MXAN_4480 DNA-binding protein in Myxococcus xanthus

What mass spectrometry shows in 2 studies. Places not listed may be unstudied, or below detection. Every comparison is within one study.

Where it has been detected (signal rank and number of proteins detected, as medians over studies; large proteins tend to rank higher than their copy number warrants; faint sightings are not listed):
- cultured cells [no. 2200 of 4500 (2 studies, 1700 to 2700)]

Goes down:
- exponentially growing suspension cultures of Myxococcus xanthus DK1622 in CTT medium; ddiA deletion vs wild type: 2.2-fold (n=4)
- exponentially growing suspension cultures of Myxococcus xanthus DK1622 in CTT medium; ddiA deletion vs wild type, both treated with mitomycin C for 5 h: 2.3-fold (n=4)